**Carbamoyltransferase HypF (hypF) in Escherichia coli**

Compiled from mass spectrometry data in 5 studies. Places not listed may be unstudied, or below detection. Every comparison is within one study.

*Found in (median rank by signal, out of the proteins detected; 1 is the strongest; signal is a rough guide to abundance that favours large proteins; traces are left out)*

- cultured cells | #1700 of 2700 (3 studies, 1300 to 1900)

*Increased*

- nitroxoline-resistant mutant M10 vs wild type [Escherichia coli ATCC 25922 grown to early stationary phase in Mueller-Hinton broth]: 2.1-fold (n=4)

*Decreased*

- aerobic vs anaerobic growth, wild type [uropathogenic Escherichia coli CFT073 cells grown in MOPS glucose minimal medium]: 4.6-fold (n=3)
- aerobic vs anaerobic growth, wild type [Escherichia coli K-12 MG1655 cells grown in MOPS glucose minimal medium]: 7.9-fold (n=3)

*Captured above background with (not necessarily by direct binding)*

- phosphohistidine analog probe pull-down vs methyl control probe pull-down [photoaffinity probe streptavidin pull-downs from Escherichia coli K-12 lysate]: quantified only in pHis analog probe (n=3)